CFAP20 – Cilia-and flagella-associated protein 20, Sus scrofa

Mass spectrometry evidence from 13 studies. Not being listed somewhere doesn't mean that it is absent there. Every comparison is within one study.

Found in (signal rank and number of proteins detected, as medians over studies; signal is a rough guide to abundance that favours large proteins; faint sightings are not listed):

sperm | rank 280 of 1500 (2 studies, 160 to 400)
sperm | rank 330 of 1700 (1 study)
lung | rank 2000 of 6100 (1 study)
duodenum | rank 2100 of 3500 (1 study)
pituitary gland | rank 3000 of 6400 (1 study)
cecum | rank 2400 of 3500 (1 study)
lung | rank 2900 of 4600 (1 study)
pancreas | rank 3600 of 6500 (2 studies, 2700 to 4400)
caudate nucleus | rank 3200 of 5100 (1 study)
anterior pituitary cells | rank 3600 of 6400 (1 study)
liver | rank 3800 of 5600 (1 study)
pancreatic ductal organoids | rank 5300 of 8300 (1 study)